Title: I79_013776 Coatomer subunit beta in Cricetulus griseus

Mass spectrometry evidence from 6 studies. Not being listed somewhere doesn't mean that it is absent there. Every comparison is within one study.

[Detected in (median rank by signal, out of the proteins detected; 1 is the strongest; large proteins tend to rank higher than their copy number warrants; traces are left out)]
- CHO-K1GS cells  #330 of 4700 (1 study)
- CHO-K1 cells  #400 of 3000 (5 studies, 160 to 640)

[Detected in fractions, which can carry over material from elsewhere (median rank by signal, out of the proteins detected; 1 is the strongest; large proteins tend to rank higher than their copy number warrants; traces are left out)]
- CHO cells, subcellular fractions pooled  #710 of 4600 (1 study)